== Ankrd50 (Ankyrin repeat domain containing 50) in Rattus norvegicus ==

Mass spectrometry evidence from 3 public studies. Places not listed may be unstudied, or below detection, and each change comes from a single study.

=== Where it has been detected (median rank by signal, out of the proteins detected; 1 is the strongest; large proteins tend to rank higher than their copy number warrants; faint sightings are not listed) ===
* primitive heart tube [rank 2500 of 7100 (1 study)]
* INS-1E cells [rank 3300 of 10000 (1 study)]
* heart primordium [rank 2900 of 7200 (1 study)]

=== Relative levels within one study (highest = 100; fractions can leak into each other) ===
* fractions of INS-1E cells: cytoplasm 100, whole 56, nucleus 46, membranes 32

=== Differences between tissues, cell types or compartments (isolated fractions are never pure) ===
* Rattus norvegicus INS-1E cells | membrane fraction vs total lysate | 2.1× lower (n=3)

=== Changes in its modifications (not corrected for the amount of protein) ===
* S1183 phosphorylation (F1LWB9): differentiated rat L6 myotubes | aripiprazole vs untreated | 1.6× higher (n=4)